## Map3k13 – Mitogen-activated protein kinase kinase kinase 13 in Mus musculus [Q1HKZ5]

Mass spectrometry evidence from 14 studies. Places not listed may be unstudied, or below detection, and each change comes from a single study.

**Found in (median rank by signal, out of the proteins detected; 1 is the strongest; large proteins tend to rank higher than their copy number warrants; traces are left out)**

NIH-3T3 cells: no. 2600 of 5700 (1 study)
striatum: no. 4300 of 7800 (3 studies, 4200 to 5100)
cerebral cortex: no. 4200 of 6300 (1 study)
hippocampus: no. 4800 of 7500 (2 studies, 4400 to 5200)
brain: no. 5400 of 8900 (4 studies, 4000 to 6000)
thalamus: no. 5900 of 8800 (1 study)
cortical neurons: no. 6000 of 8600 (1 study)

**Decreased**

pilocarpine-induced status epilepticus vs mock treatment, both 4 h after, diazepam given to both, in hippocampus of adult male C57BL/6N mice: 1.7-fold (n=4)
GLP-1RA vs vehicle, in hypothalamus of male diet-induced obese C57BL/6J mice: 2.4-fold (n=5)